== Os02g0815200 protein (Os02g0815200), Oryza sativa ==

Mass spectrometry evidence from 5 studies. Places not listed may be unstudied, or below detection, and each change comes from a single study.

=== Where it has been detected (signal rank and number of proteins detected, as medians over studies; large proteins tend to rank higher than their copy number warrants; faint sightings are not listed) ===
  leaf: #2700 of 7500 (3 studies, 2300 to 4500)
  seedling: #2100 of 4200 (1 study)
  shoot: #2700 of 4300 (1 study)
  shoot (Oryza sativa with Rhizoctonia solani): #2700 of 4300 (1 study)